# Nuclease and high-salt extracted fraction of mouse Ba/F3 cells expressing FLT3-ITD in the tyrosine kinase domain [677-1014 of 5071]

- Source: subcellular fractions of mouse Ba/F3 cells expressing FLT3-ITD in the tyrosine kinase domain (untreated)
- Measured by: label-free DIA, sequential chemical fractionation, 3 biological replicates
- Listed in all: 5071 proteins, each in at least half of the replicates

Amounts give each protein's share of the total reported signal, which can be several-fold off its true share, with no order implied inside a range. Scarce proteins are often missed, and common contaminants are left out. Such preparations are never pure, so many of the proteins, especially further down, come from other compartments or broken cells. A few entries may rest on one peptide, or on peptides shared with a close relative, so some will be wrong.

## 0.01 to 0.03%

| Gene name | Name | Known location |
| --- | --- | --- |
| 3110082I17Rik |  |  |
| Abcb7 | Iron-sulfur clusters transporter ABCB7, mitochondrial | mitochondrion |
| Abcf1 | ATP-binding cassette sub-family F member 1 | cytoplasm and nucleus |
| Abcf2 | ATP-binding cassette sub-family F member 2 |  |
| Abt1 | Activator of basal transcription 1 | nucleus and nucleolus |
| Acads | Short-chain specific acyl-CoA dehydrogenase, mitochondrial | mitochondrion |
| Aco2 | Aconitate hydratase, mitochondrial | mitochondrion |
| Acot8 | Acyl-coenzyme A thioesterase 8 | peroxisome |
| Acot9 | Acyl-coenzyme A thioesterase 9, mitochondrial | mitochondrion |
| Adck2 | Uncharacterized aarF domain-containing protein kinase 2 | mitochondrion and membrane |
| Add1 | Alpha-adducin | cytoplasm and cytoskeleton |
| Adprh | ADP-ribosylhydrolase ARH1 |  |
| Afg3l2 | Mitochondrial inner membrane m-AAA protease component AFG3L2 | mitochondrion |
| Agps | Alkyldihydroxyacetonephosphate synthase, peroxisomal | peroxisome |
| Ak4 | Adenylate kinase 4, mitochondrial | mitochondrion |
| Alas1 | 5-aminolevulinate synthase, non-specific, mitochondrial | mitochondrion |
| Aldh2 | Aldehyde dehydrogenase, mitochondrial | mitochondrion |
| Alg8 | Dolichyl pyrophosphate Glc1Man9GlcNAc2 alpha-1,3-glucosyltransferase | endoplasmic reticulum |
| Alox5ap | Arachidonate 5-lipoxygenase-activating protein | nucleus and endoplasmic reticulum |
| Apoo | MICOS complex subunit Mic26 | mitochondrion and endoplasmic reticulum |
| Apool | MICOS complex subunit Mic27 | mitochondrion |
| Aqr | RNA helicase aquarius | nucleus and nucleoplasm |
| Arglu1 | Arginine and glutamate-rich protein 1 | nucleus and chromosome |
| Arid1a | AT-rich interactive domain-containing protein 1A | nucleus |
| Arpc2 | Actin-related protein 2/3 complex subunit 2 | cytoplasm and cytoskeleton |
| Arpc3 | Actin-related protein 2/3 complex subunit 3 | cytoplasm and cytoskeleton |
| Atad2 | ATPase family AAA domain-containing protein 2 | nucleus |
| Atp13a1 | Endoplasmic reticulum transmembrane helix translocase | endoplasmic reticulum |
| Atp2a2 | Sarcoplasmic/endoplasmic reticulum calcium ATPase 2 | endoplasmic reticulum and sarcoplasmic reticulum membrane |
| Atp5pd | ATP synthase peripheral stalk subunit d, mitochondrial | mitochondrion |
| Bcl7c | B-cell CLL/lymphoma 7 protein family member C |  |
| Brd1 | Bromodomain-containing protein 1 | nucleus and chromosome |
| Brd3 | Bromodomain-containing protein 3 | nucleus and chromosome |
| Brd4 | Bromodomain-containing protein 4 | nucleus and chromosome |
| Bri3bp | BRI3-binding protein | mitochondrion |
| Btf3 | Transcription factor BTF3 | cytoplasm and nucleus |
| Cacybp | Calcyclin-binding protein | nucleus and cytoplasm |
| Caprin1 | Caprin-1 | cytoplasm and cytoplasmic ribonucleoprotein granule |
| Capzb | F-actin-capping protein subunit beta | cytoplasm and cytoskeleton |
| Cbx2 | Chromobox protein homolog 2 | nucleus and chromosome |
| Ccdc47 | PAT complex subunit CCDC47 | endoplasmic reticulum and rough endoplasmic reticulum membrane |
| Ccdc86 | Coiled-coil domain-containing protein 86 | nucleus and chromosome |
| Cct2 | T-complex protein 1 subunit beta | cytoplasm |
| Cct3 | T-complex protein 1 subunit gamma | cytoplasm |
| Cct4 | T-complex protein 1 subunit delta | cytoplasm and melanosome |
| Cct5 | T-complex protein 1 subunit epsilon | cytoplasm and cytoskeleton |
| Cdca5 | Sororin | nucleus and chromosome |
| Cdca7 | Cell division cycle-associated protein 7 | nucleus and cytoplasm |
| Cdca7l | Cell division cycle-associated 7-like protein | cytoplasm and nucleus |
| Cdk1 | Cyclin-dependent kinase 1 | nucleus and cytoplasm |
| Cgas | Cyclic GMP-AMP synthase | nucleus and chromosome |
| Cherp | Calcium homeostasis endoplasmic reticulum protein | cytoplasm and perinuclear region |
| Clpx | ATP-dependent clpX-like chaperone, mitochondrial | mitochondrion |
| Coa3 | Cytochrome c oxidase assembly factor 3 homolog, mitochondrial | mitochondrion |
| Colgalt1 | Procollagen galactosyltransferase 1 | endoplasmic reticulum |
| Copa | Coatomer subunit alpha | cytoplasm and Golgi |
| Cox15 | Heme A synthase COX15 | mitochondrion |
| Cpsf3 | Cleavage and polyadenylation specificity factor subunit 3 | nucleus |
| Cpsf7 | Cleavage and polyadenylation specificity factor subunit 7 | nucleus and cytoplasm |
| Cpt1a | Carnitine O-palmitoyltransferase 1, liver isoform | mitochondrion |
| Crnkl1 | Crooked neck-like protein 1 | nucleus |
| Csgalnact2 | Chondroitin sulfate N-acetylgalactosaminyltransferase 2 | Golgi |
| Csnk2a1 | Casein kinase II subunit alpha | nucleus |
| Csnk2b | Casein kinase II subunit beta | nucleus |
| Cstf3 | Cleavage stimulation factor subunit 3 | nucleus |
| Ctdspl2 | CTD small phosphatase-like protein 2 |  |
| Cybc1 | Cytochrome b-245 chaperone 1 | endoplasmic reticulum |
| Dad1 | Dolichyl-diphosphooligosaccharide--protein glycosyltransferase subunit DAD1 | endoplasmic reticulum |
| Dap3 | Small ribosomal subunit protein mS29 | mitochondrion |
| Ddx24 | ATP-dependent RNA helicase DDX24 | cytoplasm and nucleus |
| Ddx31 | ATP-dependent DNA helicase DDX31 | nucleus and nucleolus |
| Ddx3x | ATP-dependent RNA helicase DDX3X | cell membrane and nucleus |
| Ddx46 | Probable ATP-dependent RNA helicase DDX46 | nucleus and cajal body |
| Ddx50 | ATP-dependent RNA helicase DDX50 | nucleus and nucleolus |
| Ddx52 | Probable ATP-dependent RNA helicase DDX52 | nucleus and nucleolus |
| Ddx56 | Probable ATP-dependent RNA helicase DDX56 | nucleus and nucleolus |
| Dhcr24 | Delta(24)-sterol reductase | endoplasmic reticulum and Golgi |
| Dnaja1 | DnaJ homolog subfamily A member 1 | membrane and cytoplasm |
| Dnajc19 | Mitochondrial import inner membrane translocase subunit TIM14 | mitochondrion |
| Dnajc8 | DnaJ homolog subfamily C member 8 | nucleus |
| Dpm1 | Dolichol-phosphate mannosyltransferase subunit 1 | endoplasmic reticulum |
| Ebp | 3-beta-hydroxysteroid-Delta(8),Delta(7)-isomerase | endoplasmic reticulum and nucleus |
| Ech1 | Delta(3,5)-Delta(2,4)-dienoyl-CoA isomerase, mitochondrial | mitochondrion and peroxisome |
| Eef1b | Elongation factor 1-beta |  |
| Efcab14 | EF-hand calcium-binding domain-containing protein 14 |  |
| Ehmt2 | Histone-lysine N-methyltransferase EHMT2 | nucleus and chromosome |
| Eif2s2 | Eukaryotic translation initiation factor 2 subunit 2 | cytoplasm and cytosol |
| Eif3c | Eukaryotic translation initiation factor 3 subunit C | cytoplasm |
| Eif3f | Eukaryotic translation initiation factor 3 subunit F | cytoplasm |
| Eif3g | Eukaryotic translation initiation factor 3 subunit G | cytoplasm and nucleus |
| Eif4b | Eukaryotic translation initiation factor 4B |  |
| Eif4g1 | Eukaryotic translation initiation factor 4 gamma 1 | cytoplasm and nucleus |
| Elovl5 | Very long chain fatty acid elongase 5 | endoplasmic reticulum and cell projection |
| Emc3 | ER membrane protein complex subunit 3 | endoplasmic reticulum |
| Emc7 | Endoplasmic reticulum membrane protein complex subunit 7 | endoplasmic reticulum |
| Eno1 | Alpha-enolase | cytoplasm and cell membrane |
| Epx | Eosinophil peroxidase | cytoplasmic granule |
| Esyt1 | Extended synaptotagmin-1 | endoplasmic reticulum and cell membrane |
| Esyt2 | Extended synaptotagmin-2 | cell membrane and endoplasmic reticulum |
| Exosc4 | Exosome complex component RRP41 | cytoplasm and nucleus |
| Ezh2 | Histone-lysine N-methyltransferase EZH2 | nucleus and chromosome |
| Far1 | Fatty acyl-CoA reductase 1 | peroxisome |
| Fdxr | NADPH:adrenodoxin oxidoreductase, mitochondrial | mitochondrion |
| Fndc3a | Fibronectin type-III domain-containing protein 3A | Golgi |
| Fyttd1 | UAP56-interacting factor | nucleus and nucleoplasm |
| Galnt1 | Polypeptide N-acetylgalactosaminyltransferase 1 | Golgi and secreted |
| Gatad2b | Transcriptional repressor p66-beta | nucleus and chromosome |
| Gfi1b | Zinc finger protein Gfi-1b | nucleus |
| Glrx5 | Glutaredoxin-related protein 5, mitochondrial | mitochondrion |
| Gpd2 | Glycerol-3-phosphate dehydrogenase, mitochondrial | mitochondrion |
| Grwd1 | Glutamate-rich WD repeat-containing protein 1 | nucleus and nucleolus |
| Hacd2 | Very-long-chain (3R)-3-hydroxyacyl-CoA dehydratase 2 | endoplasmic reticulum |
| Hccs | Holocytochrome c-type synthase | mitochondrion and membrane |
| Hdac2 | Histone deacetylase 2 | nucleus and cytoplasm |
| Hexb | Beta-hexosaminidase subunit beta | lysosome and cytoplasmic vesicle |
| Hibadh | 3-hydroxyisobutyrate dehydrogenase, mitochondrial | mitochondrion |
| Hira | Protein HIRA | nucleus and pml body |
| Hk2 | Hexokinase-2 | mitochondrion and cytoplasm |
| Hmg20a | High mobility group protein 20A | nucleus |
| Hmgb3 | High mobility group protein B3 | nucleus and chromosome |
| Hmgn5 | High mobility group nucleosome-binding domain-containing protein 5 | nucleus |
| Hnrnpll | Heterogeneous nuclear ribonucleoprotein L-like |  |
| Hnrnpul1 | Heterogeneous nuclear ribonucleoprotein U-like protein 1 | nucleus |
| Htra2 | Serine protease HTRA2, mitochondrial | mitochondrion |
| Idh3a | Isocitrate dehydrogenase [NAD] subunit alpha, mitochondrial | mitochondrion |
| Idh3b |  |  |
| Idh3g | Isocitrate dehydrogenase [NAD] subunit gamma 1, mitochondrial | mitochondrion |
| Ikzf2 | Zinc finger protein Helios | nucleus |
| Ints2 | Integrator complex subunit 2 | nucleus and cytoplasm |
| Ints4 | Integrator complex subunit 4 | nucleus and cytoplasm |
| Ints7 | Integrator complex subunit 7 | nucleus and chromosome |
| Itga2b | Integrin alpha-IIb | membrane |
| Jade2 | E3 ubiquitin-protein ligase Jade-2 |  |
| Kat7 | Histone acetyltransferase KAT7 | nucleus and chromosome |
| Kdm5b | Lysine-specific demethylase 5B | nucleus |
| Kif20b | Kinesin-like protein KIF20B | nucleus and cytoplasm |
| Knop1 | Lysine-rich nucleolar protein 1 | nucleus and nucleolus |
| Krr1 | KRR1 small subunit processome component homolog | nucleus and nucleolus |
| Las1l | Ribosomal biogenesis protein LAS1L | nucleus and nucleolus |
| Llph | Protein LLP homolog | nucleus and nucleolus |
| Lman2 | Vesicular integral-membrane protein VIP36 | Golgi |
| Lmf1 | Lipase maturation factor 1 | endoplasmic reticulum |
| Lmnb2 | Lamin-B2 | nucleus |
| LRWD1 | Leucine-rich repeat and WD repeat-containing protein 1 | nucleus and chromosome |
| Lsg1 | Large subunit GTPase 1 homolog | cytoplasm and endoplasmic reticulum |
| Lsm6 | U6 snRNA-associated Sm-like protein LSm6 | cytoplasm and nucleus |
| Ly6e | Lymphocyte antigen 6E | cell membrane |
| Mad1l1 | Mitotic spindle assembly checkpoint protein MAD1 | nucleus and chromosome |
| Magt1 | Dolichyl-diphosphooligosaccharide--protein glycosyltransferase subunit MAGT1 | cell membrane and endoplasmic reticulum |
| Mak16 | Protein MAK16 homolog | nucleus and nucleolus |
| Man1a2 | Mannosyl-oligosaccharide 1,2-alpha-mannosidase IB | Golgi |
| Man2a1 | Alpha-mannosidase 2 | Golgi |
| Man2b1 | Lysosomal alpha-mannosidase | lysosome |
| Mar-02 |  |  |
| Mbd2 | Methyl-CpG-binding domain protein 2 | nucleus and chromosome |
| Mcu | Calcium uniporter protein, mitochondrial | mitochondrion |
| Mdc1 | Mediator of DNA damage checkpoint protein 1 | nucleus and chromosome |
| Mecom | Histone-lysine N-methyltransferase MECOM | nucleus and cytoplasm |
| Mgat1 | Alpha-1,3-mannosyl-glycoprotein 2-beta-N-acetylglucosaminyltransferase | Golgi and cytoplasm |
| Mgat2 | Alpha-1,6-mannosyl-glycoprotein 2-beta-N-acetylglucosaminyltransferase | Golgi |
| Morc3 | MORC family CW-type zinc finger protein 3 | nucleus and nucleoplasm |
| Mrgbp | MRG/MORF4L-binding protein | nucleus |
| Mrpl14 | Large ribosomal subunit protein uL14m | mitochondrion |
| Mrpl24 | Large ribosomal subunit protein uL24m | mitochondrion |
| Mrpl46 | Large ribosomal subunit protein mL46 | mitochondrion |
| Mrps34 | Small ribosomal subunit protein mS34 | mitochondrion |
| Mrps36 |  |  |
| Mrrf | Ribosome-recycling factor, mitochondrial | mitochondrion |
| Msh2 | DNA mismatch repair protein Msh2 | nucleus and chromosome |
| Msi2 | RNA-binding protein Musashi homolog 2 | cytoplasm |
| Mta3 | Metastasis-associated protein MTA3 | nucleus and cytoplasm |
| Mtch2 | Mitochondrial carrier homolog 2 | mitochondrion |
| Mtx1 | Metaxin-1 | mitochondrion |
| Mtx2 | Metaxin-2 | mitochondrion |
| Myl6 | Myosin light polypeptide 6 |  |
| Myo1b | Unconventional myosin-Ib |  |
| Naa40 | N-alpha-acetyltransferase 40 | cytoplasm and nucleus |
| Napa | Alpha-soluble NSF attachment protein | cell membrane |
| Ncbp2 | Nuclear cap-binding protein subunit 2 | nucleus and cytoplasm |
| Ncbp3 | Nuclear cap-binding protein subunit 3 | nucleus and cytoplasm |
| Ncoa5 | Nuclear receptor coactivator 5 | nucleus |
| Ndufa10 | NADH dehydrogenase [ubiquinone] 1 alpha subcomplex subunit 10, mitochondrial | mitochondrion |
| Ndufa2 | NADH dehydrogenase [ubiquinone] 1 alpha subcomplex subunit 2 | mitochondrion |
| Ndufa5 | NADH dehydrogenase [ubiquinone] 1 alpha subcomplex subunit 5 | mitochondrion |
| Ndufab1 | Acyl carrier protein, mitochondrial | mitochondrion |
| Ndufb11 | NADH dehydrogenase [ubiquinone] 1 beta subcomplex subunit 11, mitochondrial | mitochondrion |
| Ndufb5 | NADH dehydrogenase [ubiquinone] 1 beta subcomplex subunit 5, mitochondrial | mitochondrion |
| Ndufb8 | NADH dehydrogenase [ubiquinone] 1 beta subcomplex subunit 8, mitochondrial | mitochondrion |
| Ndufs8 | NADH dehydrogenase [ubiquinone] iron-sulfur protein 8, mitochondrial | mitochondrion |
| Nfyc | Nuclear transcription factor Y subunit gamma | nucleus |
| Ngdn | Neuroguidin | nucleus and nucleolus |
| Noc4l | Nucleolar complex protein 4 homolog | nucleus and nucleolus |
| Nomo1 | BOS complex subunit NOMO1 | endoplasmic reticulum |
| Nop10 | H/ACA ribonucleoprotein complex subunit 3 | nucleus and nucleolus |
| Nop53 | Ribosome biogenesis protein NOP53 | nucleus and nucleolus |
| Nrf1 | Nuclear respiratory factor 1 | nucleus |
| Nsmce2 | E3 SUMO-protein ligase NSE2 | nucleus and chromosome |
| Nup54 | Nuclear pore complex protein Nup54 | nucleus and nuclear pore complex |
| Nup58 | Nucleoporin p58/p45 | nucleus and nuclear pore complex |
| Nup88 | Nuclear pore complex protein Nup88 | nucleus and nuclear pore complex |
| Nusap1 | Nucleolar and spindle-associated protein 1 | cytoplasm and nucleus |
| Nvl | Nuclear valosin-containing protein-like | nucleus and nucleolus |
| Ogt | UDP-N-acetylglucosamine--peptide N-acetylglucosaminyltransferase 110 kDa subunit | cytoplasm and nucleus |
| Orc2 | Origin recognition complex subunit 2 | nucleus |
| Oxnad1 | Oxidoreductase NAD-binding domain-containing protein 1 |  |
| Pabpc4 |  |  |
| Paf1 | RNA polymerase II-associated factor 1 homolog | nucleus |
| Pbrm1 | Protein polybromo-1 | nucleus |
| Pclaf | PCNA-associated factor | nucleus and cytoplasm |
| Pdha1 | Pyruvate dehydrogenase E1 component subunit alpha, somatic form, mitochondrial | mitochondrion |
| Pdia4 | Protein disulfide-isomerase A4 | endoplasmic reticulum and melanosome |
| Pdia5 | Protein disulfide-isomerase A5 | endoplasmic reticulum |
| Pes1 | Pescadillo homolog | nucleus and nucleolus |
| Pfn1 | Profilin-1 | cytoplasm and cytoskeleton |
| Pgrmc1 | Membrane-associated progesterone receptor component 1 | microsome membrane and endoplasmic reticulum |
| Phc2 | Polyhomeotic-like protein 2 | nucleus |
| Phf14 | PHD finger protein 14 | nucleus and chromosome |
| Phf3 |  |  |
| Phip | PH-interacting protein | nucleus |
| Pigk | GPI-anchor transamidase | endoplasmic reticulum |
| Pigs | GPI-anchor transamidase component PIGS | endoplasmic reticulum |
| Pno1 | RNA-binding protein PNO1 | nucleus and nucleolus |
| Pnpt1 | Polyribonucleotide nucleotidyltransferase 1, mitochondrial | cytoplasm and mitochondrion |
| Polr1c | DNA-directed RNA polymerases I and III subunit RPAC1 | nucleus and cytoplasm |
| Polr2a | DNA-directed RNA polymerase II subunit RPB1 | nucleus and cytoplasm |
| Polr2g | DNA-directed RNA polymerase II subunit RPB7 | nucleus |
| Pop1 |  |  |
| Ppif | Peptidyl-prolyl cis-trans isomerase F, mitochondrial | mitochondrion |
| Ppih | Peptidyl-prolyl cis-trans isomerase H | nucleus and cytoplasm |
| Ppp1cc | Serine/threonine-protein phosphatase PP1-gamma catalytic subunit | cytoplasm and nucleus |
| Ppp1r8 | Nuclear inhibitor of protein phosphatase 1 | nucleus |
| Prpf38a | Pre-mRNA-splicing factor 38A | nucleus |
| Prpf38b | Pre-mRNA-splicing factor 38B | nucleus |
| Prpf4b |  |  |
| Ptges3 | Prostaglandin E synthase 3 | cytoplasm |
| Ptpn6 | Tyrosine-protein phosphatase non-receptor type 6 | cytoplasm and nucleus |
| Rab35 | Ras-related protein Rab-35 | cell membrane and membrane |
| Rab5c | Ras-related protein Rab-5C | cell membrane and early endosome membrane |
| Ran | GTP-binding nuclear protein Ran | nucleus and cytoplasm |
| Raver1 | Ribonucleoprotein PTB-binding 1 | nucleus and cytoplasm |
| Rbm34 | RNA-binding protein 34 | nucleus and nucleolus |
| Rbm5 | RNA-binding protein 5 | nucleus |
| Recql5 | ATP-dependent DNA helicase Q5 | nucleus and nucleoplasm |
| Rfc1 | Replication factor C subunit 1 | nucleus |
| Rfc3 | Replication factor C subunit 3 | nucleus |
| Rfc4 | Replication factor C subunit 4 | nucleus |
| Rif1 | Telomere-associated protein RIF1 | nucleus and chromosome |
| Rnf2 | E3 ubiquitin-protein ligase RING2 | nucleus and cytoplasm |
| Rpa3 | Replication protein A 14 kDa subunit | nucleus |
| Rpl7l1 | Large ribosomal subunit protein uL30-like 1 |  |
| Rprd2 | Regulation of nuclear pre-mRNA domain-containing protein 2 |  |
| Rps19bp1 | Active regulator of SIRT1 | nucleus and nucleolus |
| Rps27l | Small ribosomal subunit protein eS27-like |  |
| Rrp15 | RRP15-like protein |  |
| Rrp8 | Ribosomal RNA-processing protein 8 | nucleus and nucleolus |
| Rtn4 | Reticulon-4 | endoplasmic reticulum and cell membrane |
| RTRAF | RNA transcription, translation and transport factor protein | nucleus and cytoplasm |
| Runx1 | Runt-related transcription factor 1 | nucleus |
| Sacm1l | Phosphatidylinositol-3-phosphatase SAC1 | endoplasmic reticulum and Golgi |
| Safb2 | Scaffold attachment factor B2 | cytoplasm and nucleus |
| Samm50 | Sorting and assembly machinery component 50 homolog | mitochondrion and cytoplasm |
| Sap130 | Histone deacetylase complex subunit SAP130 | nucleus |
| Sap30 | Histone deacetylase complex subunit SAP30 | nucleus |
| Scaf4 | SR-related and CTD-associated factor 4 | nucleus |
| Sco2 | Protein SCO2 homolog, mitochondrial | mitochondrion |
| Sdad1 | Protein SDA1 homolog | nucleus and nucleolus |
| Sdha | Succinate dehydrogenase [ubiquinone] flavoprotein subunit, mitochondrial | mitochondrion |
| Sec11c | Signal peptidase complex catalytic subunit SEC11C | endoplasmic reticulum |
| Sec61b | Protein transport protein Sec61 subunit beta | endoplasmic reticulum |
| Sec63 | Translocation protein SEC63 homolog | endoplasmic reticulum |
| Seh1l | Nucleoporin SEH1 | chromosome and centromere |
| Senp3 | Sentrin-specific protease 3 | nucleus and nucleolus |
| Sep-07 |  |  |
| Sep-09 |  |  |
| Setmar | Histone-lysine N-methyltransferase SETMAR | nucleus and chromosome |
| Smarcc2 | SWI/SNF complex subunit SMARCC2 | nucleus |
| Smarcd1 | SWI/SNF-related matrix-associated actin-dependent regulator of chromatin subfamily D member 1 | nucleus |
| Smc2 | Structural maintenance of chromosomes protein 2 | nucleus and cytoplasm |
| Smndc1 | Survival of motor neuron-related-splicing factor 30 | nucleus and cajal body |
| Spi1 | Transcription factor PU.1 | nucleus |
| Srbd1 | S1 RNA-binding domain-containing protein 1 |  |
| Srp9 | Signal recognition particle 9 kDa protein | cytoplasm |
| Srsf10 | Serine/arginine-rich splicing factor 10 | nucleus |
| Srsf4 | Serine/arginine-rich splicing factor 4 | nucleus |
| Stag2 | Cohesin subunit SA-2 | nucleus and chromosome |
| Stim1 | Stromal interaction molecule 1 | cell membrane and endoplasmic reticulum |
| Stip1 | Stress-induced-phosphoprotein 1 | cytoplasm and nucleus |
| Strbp | Spermatid perinuclear RNA-binding protein | cytoplasm and cytoskeleton |
| Suclg1 | Succinate--CoA ligase [ADP/GDP-forming] subunit alpha, mitochondrial | mitochondrion |
| Supt16 |  |  |
| Supt5h | Transcription elongation factor SPT5 | nucleus |
| Supv3l1 | ATP-dependent RNA helicase SUPV3L1, mitochondrial | nucleus and mitochondrion |
| Surf6 | Surfeit locus protein 6 | nucleus and nucleoplasm |
| Suz12 | Polycomb protein Suz12 | nucleus and chromosome |
| Syt4 | Synaptotagmin-4 | cytoplasmic vesicle and secretory vesicle |
| Taf15 |  |  |
| Tbl2 | Transducin beta-like protein 2 |  |
| Tbl3 | Transducin beta-like protein 3 | nucleus and nucleolus |
| Tcea1 | Transcription elongation factor A protein 1 | nucleus |
| Tcerg1 | Transcription elongation regulator 1 | nucleus |
| Tcp1 | T-complex protein 1 subunit alpha | cytoplasm and cytosol |
| Tex10 | Testis-expressed protein 10 | nucleus and nucleolus |
| Tgfb1 | Transforming growth factor beta-1 proprotein | secreted and extracellular space |
| Thoc2 | THO complex subunit 2 | nucleus and cytoplasm |
| Thoc3 | THO complex subunit 3 | nucleus |
| Tm9sf3 | Transmembrane 9 superfamily member 3 | membrane |
| Tma7 | Translation machinery-associated protein 7 |  |
| Tmed10 | Transmembrane emp24 domain-containing protein 10 | endoplasmic reticulum and Golgi |
| Tmed9 | Transmembrane emp24 domain-containing protein 9 | endoplasmic reticulum and Golgi |
| Tmem205 | Transmembrane protein 205 | membrane |
| Tmem214 | Transmembrane protein 214 | endoplasmic reticulum |
| Tmx4 | Thioredoxin-related transmembrane protein 4 | nucleus and endoplasmic reticulum |
| Tor1aip1 | Torsin-1A-interacting protein 1 | nucleus |
| Tpi1 | Triosephosphate isomerase | cytoplasm |
| Tpt1 | Translationally-controlled tumor protein | cytoplasm |
| Trap1 | Heat shock protein 75 kDa, mitochondrial | mitochondrion |
| Tuba8 | Tubulin alpha-8 chain | cytoplasm and cytoskeleton |
| Txn | Thioredoxin | nucleus and cytoplasm |
| Txnl4a | Thioredoxin-like protein 4A | nucleus |
| Ubap2l | Ubiquitin-associated protein 2-like | nucleus and chromosome |
| Ube2v2 | Ubiquitin-conjugating enzyme E2 variant 2 |  |
| Ufsp2 | Ufm1-specific protease 2 | endoplasmic reticulum and cytoplasm |
| Uqcrfs1 | Cytochrome b-c1 complex subunit Rieske, mitochondrial | mitochondrion |
| Utp20 | Small subunit processome component 20 homolog | nucleus and nucleolus |
| Vapb | Vesicle-associated membrane protein-associated protein B | endoplasmic reticulum |
| Wdr18 | WD repeat-containing protein 18 | nucleus and nucleolus |
| Wdr61 |  |  |
| Wdr82 | WD repeat-containing protein 82 | nucleus and chromosome |
| Xab2 | Pre-mRNA-splicing factor SYF1 | nucleus |
| Ybx3 | Y-box-binding protein 3 | cytoplasm and nucleus |
| Ylpm1 | YLP motif-containing protein 1 | nucleus |
| Yme1l1 | ATP-dependent zinc metalloprotease YME1L1 | mitochondrion |
| Ythdc1 | YTH domain-containing protein 1 | nucleus |
| Ywhae | 14-3-3 protein epsilon | nucleus and cytoplasm |
| Zcchc8 | Zinc finger CCHC domain-containing protein 8 | nucleus and nucleoplasm |
| Zfr | Zinc finger RNA-binding protein | nucleus and cytoplasm |
| Znf148 | Zinc finger protein 148 | nucleus |
| Znf593 | Zinc finger protein 593 | nucleus and nucleolus |